LOC100790098 (Uncharacterized protein) in Glycine max [C6TFG0]

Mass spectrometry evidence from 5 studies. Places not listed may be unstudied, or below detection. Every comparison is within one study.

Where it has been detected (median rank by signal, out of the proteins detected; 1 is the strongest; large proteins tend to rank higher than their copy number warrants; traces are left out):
- tofu; no. 130 of 1300 (1 study)
- alternative protein food; no. 240 of 4300 (1 study)
- miso (microbial community with Glycine max); no. 150 of 1200 (1 study)
- tempeh (microbial community with Glycine max); no. 300 of 1100 (1 study)
- root; no. 800 of 5500 (1 study)
- radicle; no. 1100 of 3100 (1 study)
- seed; no. 2000 of 3500 (1 study)